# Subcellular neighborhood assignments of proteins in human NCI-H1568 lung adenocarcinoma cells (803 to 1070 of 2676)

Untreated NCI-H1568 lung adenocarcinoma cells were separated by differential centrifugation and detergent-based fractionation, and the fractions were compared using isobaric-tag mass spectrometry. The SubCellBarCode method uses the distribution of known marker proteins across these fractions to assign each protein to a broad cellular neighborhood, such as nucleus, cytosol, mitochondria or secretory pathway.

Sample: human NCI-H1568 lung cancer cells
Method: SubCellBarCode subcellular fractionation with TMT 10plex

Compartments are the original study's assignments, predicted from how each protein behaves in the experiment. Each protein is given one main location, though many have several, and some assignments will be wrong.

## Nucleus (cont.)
CALR  UniProt's location: endoplasmic reticulum and cytoplasm
CALU  UniProt's location: endoplasmic reticulum and Golgi
CAPN13
CAPRIN1  UniProt's location: cytoplasm and cytoplasmic ribonucleoprotein granule
CARNMT1
CARS2  UniProt's location: mitochondrion
CASC3
CAT  UniProt's location: peroxisome
CBFA2T2
CBLL1
CBR4  UniProt's location: mitochondrion
CBX1
CBX3
CBX4
CBX5
CBX6
CBX7
CCAR1  UniProt's location: cytoplasm and perinuclear region
CCDC106
CCDC117
CCDC12
CCDC157
CCDC174
CCDC82
CCDC86
CCND3
CCNE1
CCNE2
CCNH
CCNK
CCNL1
CCNL2
CCNT1
CCNT2
CD2BP2
CD3EAP
CDC25A
CDC27
CDC40
CDC42EP3  UniProt's location: endomembrane system and cytoplasm
CDC42EP4  UniProt's location: endomembrane system and cytoplasm
CDC45
CDC5L
CDC6
CDC7
CDC73
CDCA5
CDK11B
CDK12
CDK13
CDK2AP1
CDK5RAP1  UniProt's location: mitochondrion
CDK7
CDK9
CDKN1A
CDKN1B
CDKN2AIP
CDKN2AIPNL
CDNF  UniProt's location: secreted
CDPF1
CDYL
CEBPB
CEBPD
CEBPZ
CELF1
CENPF
CENPO
CENPQ
CENPU
CENPV
CFDP1
CGA  UniProt's location: secreted
CGGBP1
CGREF1  UniProt's location: secreted
CHAF1A
CHAF1B
CHCHD7  UniProt's location: mitochondrion
CHD2
CHD3
CHD4
CHD6
CHD7
CHD8
CHID1  UniProt's location: secreted and lysosome
CHMP4C  UniProt's location: cytoplasm and cytosol
CHRAC1
CHRD  UniProt's location: secreted
CHTF8
CHTOP
CIC
CIRBP
CIZ1
CLASRP
CLK2
CLK3
CLK4
CLN5  UniProt's location: lysosome and membrane
CLP1
CLPP  UniProt's location: mitochondrion
CLPX  UniProt's location: mitochondrion
CLSPN
CMAS
CMC4  UniProt's location: mitochondrion
CMTR1
CNPY3  UniProt's location: endoplasmic reticulum
CNPY4  UniProt's location: secreted
CNTNAP4  UniProt's location: presynaptic cell membrane
COA7  UniProt's location: mitochondrion
COBL  UniProt's location: cell membrane and cytoplasm
COL12A1  UniProt's location: secreted and extracellular space
COPRS
CORO1C  UniProt's location: cell membrane and cell projection
CORO2A
COX17  UniProt's location: mitochondrion and cytoplasm
CPAMD8  UniProt's location: secreted and cell membrane
CPE  UniProt's location: cytoplasmic vesicle and secretory vesicle
CPEB2  UniProt's location: cytoplasm
CPOX  UniProt's location: mitochondrion
CPS1
CPSF1
CPSF2
CPSF4
CPSF6
CPSF7
CPVL
CRAMP1
CRAT  UniProt's location: endoplasmic reticulum and peroxisome
CREB1
CREBBP
CREG1  UniProt's location: secreted
CRH  UniProt's location: secreted
CRIP2
CRIPT  UniProt's location: cytoplasm and synapse
CRNKL1
CROT  UniProt's location: peroxisome
CRTAP  UniProt's location: secreted and extracellular space
CRTC2
CRTC3
CRY1
CRY2
CS  UniProt's location: mitochondrion
CSPP1  UniProt's location: cytoplasm and cytoskeleton
CSRP2
CSTF2
CSTF2T
CSTF3
CTBP1
CTBP2
CTBS  UniProt's location: lysosome
CTCF
CTDP1
CTNNBL1
CTR9
CTSB  UniProt's location: lysosome and melanosome
CTSC  UniProt's location: lysosome
CTSH  UniProt's location: lysosome
CTSV  UniProt's location: lysosome
CTSZ  UniProt's location: lysosome
CUTC
CWC15
CWC25
CWC27
CWF19L1
CWF19L2
CXXC1
CYCS  UniProt's location: mitochondrion
D2HGDH  UniProt's location: mitochondrion
DAB2  UniProt's location: cytoplasm and cytoplasmic vesicle
DAPK1  UniProt's location: cytoplasm and cytoskeleton
DARS2  UniProt's location: mitochondrion
DAXX
DAZAP1
DBF4
DBR1
DCAF13
DCAF15
DCAF4
DCAF5
DCLRE1B
DCLRE1C
DCPS
DCUN1D4
DCUN1D5
DDA1
DDB2
DDX1
DDX10
DDX17
DDX18
DDX21
DDX23
DDX27
DDX31
DDX39A
DDX42
DDX46
DDX49
DDX5
DDX50
DDX51
DDX54
DDX55
DDX56
DDX59
DEAF1
DECR1  UniProt's location: mitochondrion
DEK
DFFB
DGCR8
DGLUCY  UniProt's location: mitochondrion
DGUOK  UniProt's location: mitochondrion
DHTKD1  UniProt's location: mitochondrion
DHX15
DHX16
DHX35
DHX37
DHX38
DHX40
DHX8
DIABLO  UniProt's location: mitochondrion and cytoplasm
DIDO1
DIMT1
DIS3
DKK3  UniProt's location: secreted
DLD
DMAP1
DMTF1
DNAH8  UniProt's location: cytoplasm and cytoskeleton
DNAJB11  UniProt's location: endoplasmic reticulum
DNAJC17
DNAJC3  UniProt's location: endoplasmic reticulum
DNAJC8
DNASE2  UniProt's location: lysosome
DNMT1
DNTTIP1
DNTTIP2
DONSON
DOT1L
DPF2
DPF3
DPP7  UniProt's location: lysosome and cytoplasmic vesicle
DR1
DRAP1
DROSHA
DSCC1
DSN1
DTX2
DUS3L
E2F1
E2F3
E2F5
E2F8
EAF1
EAPP
EARS2  UniProt's location: mitochondrion
EBNA1BP2
ECH1  UniProt's location: mitochondrion and peroxisome
ECHDC2  UniProt's location: mitochondrion
ECHS1  UniProt's location: mitochondrion
ECI1  UniProt's location: mitochondrion
ECI2  UniProt's location: mitochondrion and peroxisome
ECM1  UniProt's location: secreted and extracellular space
EDEM3  UniProt's location: endoplasmic reticulum
EFEMP1  UniProt's location: secreted and extracellular space
EFTUD2
EGR1
EHMT1
EHMT2